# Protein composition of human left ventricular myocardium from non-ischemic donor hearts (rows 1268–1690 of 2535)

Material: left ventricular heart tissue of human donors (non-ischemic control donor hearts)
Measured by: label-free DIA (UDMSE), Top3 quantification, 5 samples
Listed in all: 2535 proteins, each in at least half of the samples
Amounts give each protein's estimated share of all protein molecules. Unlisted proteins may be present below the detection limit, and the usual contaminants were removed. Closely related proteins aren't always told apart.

| Gene name | Protein name | Abundance (%) |
| --- | --- | --- |
| HSPA6 | Heat shock 70 kDa protein 6 | 0.014 |
| HEBP2 | Heme-binding protein 2 | 0.014 |
| HNRNPA1 | Heterogeneous nuclear ribonucleoprotein A1 | 0.014 |
| AHSG | Alpha-2-HS-glycoprotein | 0.014 |
| GCC2 | GRIP and coiled-coil domain-containing protein 2 | 0.014 |
| SRI | Sorcin | 0.014 |
| ACAD8 | Isobutyryl-CoA dehydrogenase, mitochondrial | 0.014 |
| NALCN | Sodium leak channel NALCN | 0.014 |
| TMEM65 | Transmembrane protein 65 | 0.014 |
| ARFGEF1 | Brefeldin A-inhibited guanine nucleotide-exchange protein 1 | 0.014 |
| NBPF1 | NBPF family member NBPF1 | 0.014 |
| PPP2R2B | Serine/threonine-protein phosphatase 2A 55 kDa regulatory subunit B beta isoform | 0.014 |
| HSD17B4 | Peroxisomal multifunctional enzyme type 2 | 0.014 |
| CILP | Cartilage intermediate layer protein 1 | 0.014 |
| GNB1 | Guanine nucleotide-binding protein G(I)/G(S)/G(T) subunit beta-1 | 0.014 |
| PRP4K | Serine/threonine-protein kinase PRP4 homolog | 0.014 |
| HNRNPH2 | Heterogeneous nuclear ribonucleoprotein H2 | 0.014 |
| EMILIN2 | EMILIN-2 | 0.014 |
| HDHD5 | Haloacid dehalogenase-like hydrolase domain-containing 5 | 0.014 |
| PDCD6IP | Programmed cell death 6-interacting protein | 0.014 |
| RPS11 | Small ribosomal subunit protein uS17 | 0.014 |
| APOBEC2 | C->U-editing enzyme APOBEC-2 | 0.014 |
| HFM1 | Probable ATP-dependent DNA helicase HFM1 | 0.014 |
| ELOC | Elongin-C | 0.014 |
| MYO7B | Unconventional myosin-VIIb | 0.014 |
| TBC1D9B | TBC1 domain family member 9B | 0.014 |
| SAR1B | Small COPII coat GTPase SAR1B | 0.014 |
| IMPA1 | Inositol monophosphatase 1 | 0.014 |
| RPL23 | Large ribosomal subunit protein uL14 | 0.014 |
| PFDN5 | Prefoldin subunit 5 | 0.014 |
| CSPP1 | Centrosome and spindle pole-associated protein 1 | 0.014 |
| RPL5 | Large ribosomal subunit protein uL18 | 0.014 |
| SERPINC1 | Antithrombin-III | 0.014 |
| SCN9A | Sodium channel protein type 9 subunit alpha | 0.014 |
| NSFL1C | NSFL1 cofactor p47 | 0.014 |
| DIDO1 | Death-inducer obliterator 1 | 0.014 |
| AP1G1 | AP-1 complex subunit gamma-1 | 0.014 |
| FER1L5 | Fer-1-like protein 5 | 0.014 |
| HECW1 | E3 ubiquitin-protein ligase HECW1 | 0.014 |
| OTOG | Otogelin | 0.014 |
| ACAA1 | 3-ketoacyl-CoA thiolase, peroxisomal | 0.014 |
| RBM25 | RNA-binding protein 25 | 0.014 |
| GPX4 | Phospholipid hydroperoxide glutathione peroxidase GPX4 | 0.014 |
| PSMD11 | 26S proteasome non-ATPase regulatory subunit 11 | 0.014 |
| EIF5A2 | Eukaryotic translation initiation factor 5A-2 | 0.014 |
| XRCC5 | X-ray repair cross-complementing protein 5 | 0.014 |
| MAGI2 | Membrane-associated guanylate kinase, WW and PDZ domain-containing protein 2 | 0.014 |
| YBX3 | Y-box-binding protein 3 | 0.014 |
| HK2 | Hexokinase-2 | 0.014 |
| CUL1 | Cullin-1 | 0.014 |
| LAMA4 | Laminin subunit alpha-4 | 0.014 |
| CRP | C-reactive protein | 0.014 |
| PDS5B | Sister chromatid cohesion protein PDS5 homolog B | 0.014 |
| POTEE | POTE ankyrin domain family member E | 0.014 |
| GET3 | ATPase GET3 | 0.014 |
| WBP2 | WW domain-binding protein 2 | 0.014 |
| CBR1 | Carbonyl reductase [NADPH] 1 | 0.014 |
| THBS1 | Thrombospondin-1 | 0.014 |
| SLC16A1 | Monocarboxylate transporter 1 | 0.014 |
| ROMO1 | Reactive oxygen species modulator 1 | 0.013 |
| TIMP3 | Metalloproteinase inhibitor 3 | 0.013 |
| MFAP5 | Microfibrillar-associated protein 5 | 0.013 |
| SRP14 | Signal recognition particle 14 kDa protein | 0.013 |
| RDX | Radixin | 0.013 |
| KNL1 | Outer kinetochore KNL1 complex subunit KNL1 | 0.013 |
| TRRAP | Transformation/transcription domain-associated protein | 0.013 |
| SPTBN2 | Spectrin beta chain, non-erythrocytic 2 | 0.013 |
| FAF1 | FAS-associated factor 1 | 0.013 |
| NAV3 | Neuron navigator 3 | 0.013 |
| NCOR2 | Nuclear receptor corepressor 2 | 0.013 |
| ARF5 | ADP-ribosylation factor 5 | 0.013 |
| NWD2 | NACHT and WD repeat domain-containing protein 2 | 0.013 |
| TANC2 | Protein TANC2 | 0.013 |
| LANCL1 | Glutathione S-transferase LANCL1 | 0.013 |
| CAVIN4 | Caveolae-associated protein 4 | 0.013 |
| CHD3 | Chromodomain-helicase-DNA-binding protein 3 | 0.013 |
| MCM4 | DNA replication licensing factor MCM4 | 0.013 |
| PSMB7 | Proteasome subunit beta type-7 | 0.013 |
| ATE1 | Arginyl-tRNA--protein transferase 1 | 0.013 |
| CEP170B | Centrosomal protein of 170 kDa protein B | 0.013 |
| FER1L6 | Fer-1-like protein 6 | 0.013 |
| OCIAD1 | OCIA domain-containing protein 1 | 0.013 |
| REV1 | DNA repair protein REV1 | 0.013 |
| NPR1 | Atrial natriuretic peptide receptor 1 | 0.013 |
| GANAB | Neutral alpha-glucosidase AB | 0.013 |
| CEBPZ | CCAAT/enhancer-binding protein zeta | 0.013 |
| SYCP1 | Synaptonemal complex protein 1 | 0.013 |
| PSMC6 | 26S proteasome regulatory subunit 10B | 0.013 |
| RAB2A | Ras-related protein Rab-2A | 0.013 |
| WASHC4 | WASH complex subunit 4 | 0.013 |
| SKP1 | S-phase kinase-associated protein 1 | 0.013 |
| C9 | Complement component C9 | 0.013 |
| ERC1 | ELKS/Rab6-interacting/CAST family member 1 | 0.013 |
| SCN8A | Sodium channel protein type 8 subunit alpha | 0.013 |
| CPA3 | Mast cell carboxypeptidase A | 0.013 |
| SYNCRIP | Heterogeneous nuclear ribonucleoprotein Q | 0.013 |
| KMT2D | Histone-lysine N-methyltransferase 2D | 0.013 |
| RPL17 | Large ribosomal subunit protein uL22 | 0.013 |
| RACK1 | Small ribosomal subunit protein RACK1 | 0.013 |
| NFS1 | Cysteine desulfurase | 0.013 |
| LOXHD1 | Lipoxygenase homology domain-containing protein 1 | 0.013 |
| RPS25 | Small ribosomal subunit protein eS25 | 0.013 |
| ABCA8 | ABC-type organic anion transporter ABCA8 | 0.013 |
| NBAS | NBAS subunit of NRZ tethering complex | 0.013 |
| PHLDB1 | Pleckstrin homology-like domain family B member 1 | 0.013 |
| MRPL37 | Large ribosomal subunit protein mL37 | 0.013 |
| USP14 | Ubiquitin carboxyl-terminal hydrolase 14 | 0.012 |
| PLCB3 | 1-phosphatidylinositol 4,5-bisphosphate phosphodiesterase beta-3 | 0.012 |
| SGSM1 | Small G protein signaling modulator 1 | 0.012 |
| PTMA | Prothymosin alpha | 0.012 |
| PPP1R7 | Protein phosphatase 1 regulatory subunit 7 | 0.012 |
| ARHGEF17 | Rho guanine nucleotide exchange factor 17 | 0.012 |
| PPP1R12A | Protein phosphatase 1 regulatory subunit 12A | 0.012 |
| SIAE | Sialate O-acetylesterase | 0.012 |
| CFH | Complement factor H | 0.012 |
| CPLANE1 | Ciliogenesis and planar polarity effector 1 | 0.012 |
| DCTN1 | Dynactin subunit 1 | 0.012 |
| PDK2 | [Pyruvate dehydrogenase (acetyl-transferring)] kinase isozyme 2, mitochondrial | 0.012 |
| BCL2L13 | Bcl-2-like protein 13 | 0.012 |
| DOCK10 | Dedicator of cytokinesis protein 10 | 0.012 |
| SSH1 | Protein phosphatase Slingshot homolog 1 | 0.012 |
| PSMD1 | 26S proteasome non-ATPase regulatory subunit 1 | 0.012 |
| KAT2B | Histone acetyltransferase KAT2B | 0.012 |
| SLC4A10 | Sodium-driven chloride bicarbonate exchanger | 0.012 |
| LAMA3 | Laminin subunit alpha-3 | 0.012 |
| L2HGDH | L-2-hydroxyglutarate dehydrogenase, mitochondrial | 0.012 |
| CAPN1 | Calpain-1 catalytic subunit | 0.012 |
| CCDC168 | Leucine-rich repeat transmembrane protein CCDC168 | 0.012 |
| RPL7 | Large ribosomal subunit protein uL30 | 0.012 |
| ACP1 | Low molecular weight phosphotyrosine protein phosphatase | 0.012 |
| GPT | Alanine aminotransferase 1 | 0.012 |
| ISOC2 | Isochorismatase domain-containing protein 2 | 0.012 |
| NSD1 | Histone-lysine N-methyltransferase, H3 lysine-36 specific | 0.012 |
| MAP3K20 | Mitogen-activated protein kinase kinase kinase 20 | 0.012 |
| AHCY | Adenosylhomocysteinase | 0.012 |
| CCDC102B | Coiled-coil domain-containing protein 102B | 0.012 |
| AGK | Acylglycerol kinase, mitochondrial | 0.012 |
| RAD50 | DNA repair protein RAD50 | 0.012 |
| EIF3K | Eukaryotic translation initiation factor 3 subunit K | 0.012 |
| GBF1 | Golgi-specific brefeldin A-resistance guanine nucleotide exchange factor 1 | 0.012 |
| MYPN | Myopalladin | 0.012 |
| FKBP3 | Peptidyl-prolyl cis-trans isomerase FKBP3 | 0.012 |
| DNALI1 | Axonemal dynein light intermediate polypeptide 1 | 0.012 |
| PPA1 | Inorganic pyrophosphatase | 0.012 |
| CCT5 | T-complex protein 1 subunit epsilon | 0.012 |
| ERP29 | Endoplasmic reticulum resident protein 29 | 0.012 |
| C4B | Complement C4-B | 0.012 |
| PIK3C2A | Phosphatidylinositol 4-phosphate 3-kinase C2 domain-containing subunit alpha | 0.012 |
| TET1 | Methylcytosine dioxygenase TET1 | 0.012 |
| RPL13 | Large ribosomal subunit protein eL13 | 0.012 |
| TIMM8A | Mitochondrial import inner membrane translocase subunit Tim8 A | 0.012 |
| ANXA4 | Annexin A4 | 0.012 |
| BRWD1 | Bromodomain and WD repeat-containing protein 1 | 0.012 |
| USP9Y | Ubiquitin carboxyl-terminal hydrolase 9Y | 0.012 |
| UBE2N | Ubiquitin-conjugating enzyme E2 N | 0.012 |
| PIN1 | Peptidyl-prolyl cis-trans isomerase NIMA-interacting 1 | 0.012 |
| SEC22B | Vesicle-trafficking protein SEC22b | 0.012 |
| CEP350 | Centrosome-associated protein 350 | 0.012 |
| ARHGAP30 | Rho GTPase-activating protein 30 | 0.012 |
| A1BG | Alpha-1B-glycoprotein | 0.012 |
| SFPQ | Splicing factor, proline- and glutamine-rich | 0.012 |
| ITSN1 | Intersectin-1 | 0.012 |
| CALD1 | Caldesmon | 0.011 |
| TRPM3 | Transient receptor potential cation channel subfamily M member 3 | 0.011 |
| TBCA | Tubulin-specific chaperone A | 0.011 |
| ATPAF1 | ATP synthase mitochondrial F1 complex assembly factor 1 | 0.011 |
| PREP | Prolyl endopeptidase | 0.011 |
| S100A13 | Protein S100-A13 | 0.011 |
| REXO2 | Oligoribonuclease, mitochondrial | 0.011 |
| CDC42 | Cell division control protein 42 homolog | 0.011 |
| TCHP | Trichoplein keratin filament-binding protein | 0.011 |
| DOP1B | Protein DOP1B | 0.011 |
| ACAD9 | Complex I assembly factor ACAD9, mitochondrial | 0.011 |
| SMARCA1 | SWI/SNF-related matrix-associated actin-dependent regulator of chromatin subfamily A member 1 | 0.011 |
| TMEM143 | Transmembrane protein 143 | 0.011 |
| RIDA | 2-iminobutanoate/2-iminopropanoate deaminase | 0.011 |
| RET | Proto-oncogene tyrosine-protein kinase receptor Ret | 0.011 |
| ANKRD1 | Ankyrin repeat domain-containing protein 1 | 0.011 |
| RLF | Zinc finger protein Rlf | 0.011 |
| TPM3 | Tropomyosin alpha-3 chain | 0.011 |
| PTPRS | Receptor-type tyrosine-protein phosphatase S | 0.011 |
| RPL10A | Large ribosomal subunit protein uL1 | 0.011 |
| RTCB | RNA-splicing ligase RtcB homolog | 0.011 |
| PCNX1 | Pecanex-like protein 1 | 0.011 |
| PURA | Transcriptional activator protein Pur-alpha | 0.011 |
| MYADM | Myeloid-associated differentiation marker | 0.011 |
| NFRKB | Nuclear factor related to kappa-B-binding protein | 0.011 |
| CASP8AP2 | CASP8-associated protein 2 | 0.011 |
| GNAI3 | Guanine nucleotide-binding protein G(i) subunit alpha-3 | 0.011 |
| BICD1 | Protein bicaudal D homolog 1 | 0.011 |
| HIP1R | Huntingtin-interacting protein 1-related protein | 0.011 |
| H1-4 | Histone H1.4 | 0.011 |
| NOL3 | Nucleolar protein 3 | 0.011 |
| TXNRD2 | Thioredoxin reductase 2, mitochondrial | 0.011 |
| S100A8 | Protein S100-A8 | 0.011 |
| FTH1 | Ferritin heavy chain | 0.011 |
| PSMB5 | Proteasome subunit beta type-5 | 0.011 |
| MAST1 | Microtubule-associated serine/threonine-protein kinase 1 | 0.011 |
| ZFC3H1 | Zinc finger C3H1 domain-containing protein | 0.011 |
| RAB14 | Ras-related protein Rab-14 | 0.011 |
| RAB18 | Ras-related protein Rab-18 | 0.011 |
| BCOR | BCL-6 corepressor | 0.011 |
| CFAP91 | Cilia- and flagella-associated protein 91 | 0.011 |
| TXNL1 | Thioredoxin-like protein 1 | 0.011 |
| KIF24 | Kinesin-like protein KIF24 | 0.011 |
| PSMB6 | Proteasome subunit beta type-6 | 0.011 |
| RBMX | RNA-binding motif protein, X chromosome | 0.011 |
| CFAP43 | Cilia- and flagella-associated protein 43 | 0.011 |
| TNXB | Tenascin-X | 0.011 |
| SERPINB1 | Leukocyte elastase inhibitor | 0.011 |
| CACNA2D3 | Voltage-dependent calcium channel subunit alpha-2/delta-3 | 0.011 |
| ECPAS | Proteasome adapter and scaffold protein ECM29 | 0.011 |
| SPAG17 | Sperm-associated antigen 17 | 0.011 |
| SAA1 | Serum amyloid A-1 protein | 0.011 |
| COQ5 | 2-methoxy-6-polyprenyl-1,4-benzoquinol methylase, mitochondrial | 0.011 |
| VPS35 | Vacuolar protein sorting-associated protein 35 | 0.011 |
| STRAP | Serine-threonine kinase receptor-associated protein | 0.011 |
| ARL8B | ADP-ribosylation factor-like protein 8B | 0.011 |
| CAV3 | Caveolin-3 | 0.01 |
| RPS16 | Small ribosomal subunit protein uS9 | 0.01 |
| AFDN | Afadin | 0.01 |
| SMC1B | Structural maintenance of chromosomes protein 1B | 0.01 |
| PGP | Glycerol-3-phosphate phosphatase | 0.01 |
| KRT8 | Keratin, type II cytoskeletal 8 | 0.01 |
| KIF16B | Kinesin-like protein KIF16B | 0.01 |
| KIF7 | Kinesin-like protein KIF7 | 0.01 |
| ATP2A1 | Sarcoplasmic/endoplasmic reticulum calcium ATPase 1 | 0.01 |
| RAB11B | Ras-related protein Rab-11B | 0.01 |
| ANP32A | Acidic leucine-rich nuclear phosphoprotein 32 family member A | 0.01 |
| PSMB1 | Proteasome subunit beta type-1 | 0.01 |
| HNRNPH3 | Heterogeneous nuclear ribonucleoprotein H3 | 0.01 |
| CEMIP2 | Cell surface hyaluronidase CEMIP2 | 0.01 |
| HAUS6 | HAUS augmin-like complex subunit 6 | 0.01 |
| AMOT | Angiomotin | 0.01 |
| RPS9 | Small ribosomal subunit protein uS4 | 0.01 |
| TXLNB | Beta-taxilin | 0.01 |
| PRKCSH | Glucosidase 2 subunit beta | 0.01 |
| HNRNPD | Heterogeneous nuclear ribonucleoprotein D0 | 0.01 |
| DYNC1I2 | Cytoplasmic dynein 1 intermediate chain 2 | 0.01 |
| PSMC2 | 26S proteasome regulatory subunit 7 | 0.01 |
| TOMM70 | Mitochondrial import receptor subunit TOM70 | 0.01 |
| PSME1 | Proteasome activator complex subunit 1 | 0.01 |
| RPL10 | Large ribosomal subunit protein uL16 | 0.01 |
| SYDE2 | Rho GTPase-activating protein SYDE2 | 0.01 |
| ILVBL | 2-hydroxyacyl-CoA lyase 2 | 0.01 |
| CHCHD4 | Mitochondrial intermembrane space import and assembly protein 40 | 0.01 |
| USP9X | Ubiquitin carboxyl-terminal hydrolase 9X | 0.01 |
| BAZ1B | Tyrosine-protein kinase BAZ1B | 0.01 |
| ARPC4 | Actin-related protein 2/3 complex subunit 4 | 0.01 |
| FAM135B | Protein FAM135B | 0.01 |
| HSP90AB2P | Putative heat shock protein HSP 90-beta 2 | 0.01 |
| CEP152 | Centrosomal protein of 152 kDa | 0.01 |
| CAP2 | Adenylyl cyclase-associated protein 2 | 0.01 |
| TXNDC17 | Thioredoxin domain-containing protein 17 | 0.01 |
| SERPINF2 | Alpha-2-antiplasmin | 0.01 |
| CES2 | Cocaine esterase | 0.01 |
| KLC1 | Kinesin light chain 1 | 0.01 |
| SEPTIN2 | Septin-2 | 0.01 |
| TTC28 | Tetratricopeptide repeat protein 28 | 0.01 |
| RAB21 | Ras-related protein Rab-21 | 0.01 |
| ATAD2B | ATPase family AAA domain-containing protein 2B | 0.01 |
| PABPC4 | Polyadenylate-binding protein 4 | 0.0099 |
| STOM | Stomatin | 0.0099 |
| IGHV3-11 | Immunoglobulin heavy variable 3-11 | 0.0099 |
| PSMC3 | 26S proteasome regulatory subunit 6A | 0.0098 |
| DNAJA3 | DnaJ homolog subfamily A member 3, mitochondrial | 0.0098 |
| PFN2 | Profilin-2 | 0.0098 |
| GNB4 | Guanine nucleotide-binding protein subunit beta-4 | 0.0097 |
| PPP2CA | Serine/threonine-protein phosphatase 2A catalytic subunit alpha isoform | 0.0097 |
| DICER1 | Endoribonuclease Dicer | 0.0097 |
| GTF3C1 | General transcription factor 3C polypeptide 1 | 0.0097 |
| CD163L1 | Scavenger receptor cysteine-rich type 1 protein M160 | 0.0097 |
| CCDC144A | Coiled-coil domain-containing protein 144A | 0.0096 |
| RPS15A | Small ribosomal subunit protein uS8 | 0.0096 |
| ZNF462 | Zinc finger protein 462 | 0.0096 |
| MRPL12 | Large ribosomal subunit protein bL12m | 0.0096 |
| HMCN1 | Hemicentin-1 | 0.0096 |
| PSMC1 | 26S proteasome regulatory subunit 4 | 0.0096 |
| AK9 | Adenylate kinase 9 | 0.0096 |
| DNAJC13 | DnaJ homolog subfamily C member 13 | 0.0096 |
| PAPOLG | Poly(A) polymerase gamma | 0.0095 |
| PLS3 | Plastin-3 | 0.0095 |
| MCTS1 | Malignant T-cell-amplified sequence 1 | 0.0095 |
| EIF2S1 | Eukaryotic translation initiation factor 2 subunit 1 | 0.0095 |
| VAT1 | Synaptic vesicle membrane protein VAT-1 homolog | 0.0095 |
| KRT7 | Keratin, type II cytoskeletal 7 | 0.0095 |
| FHOD1 | FH1/FH2 domain-containing protein 1 | 0.0095 |
| POLQ | DNA polymerase theta | 0.0095 |
| DDOST | Dolichyl-diphosphooligosaccharide--protein glycosyltransferase 48 kDa subunit | 0.0095 |
| FECH | Ferrochelatase, mitochondrial | 0.0095 |
| DDX1 | ATP-dependent RNA helicase DDX1 | 0.0095 |
| ASCC3 | Activating signal cointegrator 1 complex subunit 3 | 0.0095 |
| FSCN1 | Fascin | 0.0095 |
| ATRX | Transcriptional regulator ATRX | 0.0094 |
| TOM1L2 | TOM1-like protein 2 | 0.0094 |
| LYPLA1 | Acyl-protein thioesterase 1 | 0.0094 |
| ZDBF2 | DBF4-type zinc finger-containing protein 2 | 0.0094 |
| RAD23B | UV excision repair protein RAD23 homolog B | 0.0094 |
| MIA3 | Transport and Golgi organization protein 1 homolog | 0.0094 |
| CEP85L | Centrosomal protein of 85 kDa-like | 0.0094 |
| HSD17B8 | (3R)-3-hydroxyacyl-CoA dehydrogenase | 0.0094 |
| IGLL5 | Immunoglobulin lambda-like polypeptide 5 | 0.0094 |
| HOOK1 | Protein Hook homolog 1 | 0.0094 |
| DZIP1L | Cilium assembly protein DZIP1L | 0.0093 |
| CIRBP | Cold-inducible RNA-binding protein | 0.0093 |
| PPFIBP1 | Liprin-beta-1 | 0.0093 |
| GFAP | Glial fibrillary acidic protein | 0.0093 |
| CAMK2A | Calcium/calmodulin-dependent protein kinase type II subunit alpha | 0.0092 |
| TTC21B | Tetratricopeptide repeat protein 21B | 0.0092 |
| GNAS | Guanine nucleotide-binding protein G(s) subunit alpha isoforms XLas | 0.0092 |
| SORCS1 | VPS10 domain-containing receptor SorCS1 | 0.0092 |
| INSR | Insulin receptor | 0.0092 |
| IDH1 | Isocitrate dehydrogenase [NADP] cytoplasmic | 0.0092 |
| MTHFD1 | C-1-tetrahydrofolate synthase, cytoplasmic | 0.0092 |
| ESYT1 | Extended synaptotagmin-1 | 0.0091 |
| HSPB8 | Heat shock protein beta-8 | 0.0091 |
| PALM2AKAP2 | PALM2-AKAP2 fusion protein | 0.0091 |
| NCEH1 | Neutral cholesterol ester hydrolase 1 | 0.0091 |
| OTUB1 | Ubiquitin thioesterase OTUB1 | 0.0091 |
| MT-ND1 | NADH-ubiquinone oxidoreductase chain 1 | 0.0091 |
| SNRPD1 | Small nuclear ribonucleoprotein Sm D1 | 0.0091 |
| LBP | Lipopolysaccharide-binding protein | 0.0091 |
| CELSR3 | Cadherin EGF LAG seven-pass G-type receptor 3 | 0.0091 |
| SUGP2 | SURP and G-patch domain-containing protein 2 | 0.009 |
| COX20 | Cytochrome c oxidase assembly protein COX20, mitochondrial | 0.009 |
| IFIH1 | Interferon-induced helicase C domain-containing protein 1 | 0.009 |
| HTT | Huntingtin | 0.009 |
| DMXL1 | DmX-like protein 1 | 0.009 |
| PRKAA2 | 5'-AMP-activated protein kinase catalytic subunit alpha-2 | 0.009 |
| LIMS1 | LIM and senescent cell antigen-like-containing domain protein 1 | 0.009 |
| AHSA1 | Activator of 90 kDa heat shock protein ATPase homolog 1 | 0.009 |
| ATPAF2 | ATP synthase mitochondrial F1 complex assembly factor 2 | 0.009 |
| TWF2 | Twinfilin-2 | 0.0089 |
| PAFAH1B1 | Platelet-activating factor acetylhydrolase IB subunit beta | 0.0089 |
| NDRG2 | Protein NDRG2 | 0.0089 |
| ATAD3A | ATPase family AAA domain-containing protein 3A | 0.0089 |
| TUBA3E | Tubulin alpha-3E chain | 0.0089 |
| PDZD4 | PDZ domain-containing protein 4 | 0.0089 |
| PBRM1 | Protein polybromo-1 | 0.0089 |
| LTA4H | Leukotriene A-4 hydrolase | 0.0089 |
| UNC80 | Protein unc-80 homolog | 0.0089 |
| DENND5B | DENN domain-containing protein 5B | 0.0089 |
| MRPS28 | Small ribosomal subunit protein bS1m | 0.0089 |
| VCAN | Versican core protein | 0.0088 |
| RPL18 | Large ribosomal subunit protein eL18 | 0.0088 |
| LCP1 | Plastin-2 | 0.0088 |
| MAP7D3 | MAP7 domain-containing protein 3 | 0.0088 |
| COL18A1 | Collagen alpha-1(XVIII) chain | 0.0088 |
| APEH | Acylamino-acid-releasing enzyme | 0.0087 |
| SERBP1 | SERPINE1 mRNA-binding protein 1 | 0.0087 |
| LPL | Lipoprotein lipase | 0.0087 |
| CEP162 | Centrosomal protein of 162 kDa | 0.0087 |
| RPL15 | Large ribosomal subunit protein eL15 | 0.0087 |
| MPI | Mannose-6-phosphate isomerase | 0.0087 |
| H1-0 | Histone H1.0 | 0.0086 |
| EXPH5 | Exophilin-5 | 0.0086 |
| PPP2R1B | Serine/threonine-protein phosphatase 2A 65 kDa regulatory subunit A beta isoform | 0.0086 |
| CA2 | Carbonic anhydrase 2 | 0.0086 |
| SERPINH1 | Serpin H1 | 0.0086 |
| TPPP | Tubulin polymerization-promoting protein | 0.0086 |
| CNN1 | Calponin-1 | 0.0086 |
| AKAP13 | A-kinase anchor protein 13 | 0.0086 |
| MYO7A | Unconventional myosin-VIIa | 0.0086 |
| SZT2 | KICSTOR complex protein SZT2 | 0.0086 |
| IKBKE | Inhibitor of nuclear factor kappa-B kinase subunit epsilon | 0.0086 |
| MYLK3 | Myosin light chain kinase 3 | 0.0086 |
| PARVA | Alpha-parvin | 0.0086 |
| POC5 | Centrosomal protein POC5 | 0.0085 |
| MFN2 | Mitofusin-2 | 0.0085 |
| KTN1 | Kinectin | 0.0085 |
| AASS | Alpha-aminoadipic semialdehyde synthase, mitochondrial | 0.0085 |
| HNRNPAB | Heterogeneous nuclear ribonucleoprotein A/B | 0.0085 |
| CEP131 | Centrosomal protein of 131 kDa | 0.0085 |
| NFU1 | NFU1 iron-sulfur cluster scaffold homolog, mitochondrial | 0.0085 |
| HINT1 | Adenosine 5'-monophosphoramidase HINT1 | 0.0085 |
| ANKRD18B | Ankyrin repeat domain-containing protein 18B | 0.0085 |
| RHOB | Rho-related GTP-binding protein RhoB | 0.0085 |
| TOPAZ1 | Protein TOPAZ1 | 0.0085 |
| CD81 | CD81 antigen | 0.0085 |
| TRPM6 | Transient receptor potential cation channel subfamily M member 6 | 0.0084 |
| ERCC6L | DNA excision repair protein ERCC-6-like | 0.0084 |
| MCEE | Methylmalonyl-CoA epimerase, mitochondrial | 0.0084 |
| RAB3C | Ras-related protein Rab-3C | 0.0084 |
| NKTR | NK-tumor recognition protein | 0.0084 |
| ICE1 | Little elongation complex subunit 1 | 0.0084 |
| NDUFAF2 | NADH dehydrogenase [ubiquinone] 1 alpha subcomplex assembly factor 2 | 0.0083 |
| RIF1 | Telomere-associated protein RIF1 | 0.0083 |
| AARS1 | Alanine--tRNA ligase, cytoplasmic | 0.0083 |
| LMNB1 | Lamin-B1 | 0.0083 |
| CARD11 | Caspase recruitment domain-containing protein 11 | 0.0083 |
| LRIF1 | Ligand-dependent nuclear receptor-interacting factor 1 | 0.0083 |
| EHD1 | EH domain-containing protein 1 | 0.0083 |
| PPP1CA | Serine/threonine-protein phosphatase PP1-alpha catalytic subunit | 0.0083 |
| TOP2A | DNA topoisomerase 2-alpha | 0.0082 |
| PIEZO1 | Piezo-type mechanosensitive ion channel component 1 | 0.0082 |
| CAND2 | Cullin-associated NEDD8-dissociated protein 2 | 0.0082 |
| ADH1B | All-trans-retinol dehydrogenase [NAD(+)] ADH1B | 0.0082 |
| PRDX4 | Peroxiredoxin-4 | 0.0082 |
| CLIC5 | Chloride intracellular channel protein 5 | 0.0082 |
| SART3 | Spliceosome associated factor 3, U4/U6 recycling protein | 0.0081 |
| MRPS22 | Small ribosomal subunit protein mS22 | 0.0081 |
| PIEZO2 | Piezo-type mechanosensitive ion channel component 2 | 0.0081 |
| LGMN | Legumain | 0.0081 |
| MSRB2 | Methionine-R-sulfoxide reductase B2, mitochondrial | 0.0081 |
| PABPC1L2A | Polyadenylate-binding protein 1-like 2 | 0.0081 |
| DRC1 | Dynein regulatory complex protein 1 | 0.0081 |
| CNBP | CCHC-type zinc finger nucleic acid binding protein | 0.0081 |
| USP5 | Ubiquitin carboxyl-terminal hydrolase 5 | 0.0081 |
| VWA3B | von Willebrand factor A domain-containing protein 3B | 0.0081 |
| HNRNPR | Heterogeneous nuclear ribonucleoprotein R | 0.0081 |
| AKR7A2 | Aflatoxin B1 aldehyde reductase member 2 | 0.008 |
| TMED10 | Transmembrane emp24 domain-containing protein 10 | 0.008 |
| RAB3GAP2 | Rab3 GTPase-activating protein non-catalytic subunit | 0.008 |
| GSR | Glutathione reductase, mitochondrial | 0.008 |
| GSK3B | Glycogen synthase kinase-3 beta | 0.008 |
| ADRM1 | Proteasomal ubiquitin receptor ADRM1 | 0.008 |
| UBE2D2 | Ubiquitin-conjugating enzyme E2 D2 | 0.008 |
| PPP5C | Serine/threonine-protein phosphatase 5 | 0.008 |
| KIF13A | Kinesin-like protein KIF13A | 0.008 |
| CTTN | Src substrate cortactin | 0.008 |
| MAN1A1 | Mannosyl-oligosaccharide 1,2-alpha-mannosidase IA | 0.008 |
| ENO2 | Gamma-enolase | 0.008 |
| NBPF9 | NBPF family member NBPF9 | 0.0079 |